## groEL (Chaperonin GroEL) in Deinococcus radiodurans [Q9RWQ9]

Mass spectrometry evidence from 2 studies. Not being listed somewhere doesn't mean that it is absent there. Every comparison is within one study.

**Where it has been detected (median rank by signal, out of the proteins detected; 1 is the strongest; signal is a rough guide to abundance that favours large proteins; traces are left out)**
* cultured cells; #120 of 1300 (2 studies, 4 to 230)

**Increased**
* 10 kGy ionizing radiation vs unirradiated, 2 h recovery, in Deinococcus radiodurans R1 cultures grown to exponential phase: 11-fold (n=3)
* 10 kGy ionizing radiation vs unirradiated, 4 h recovery, in Deinococcus radiodurans R1 cultures grown to exponential phase: 4.2-fold (n=3)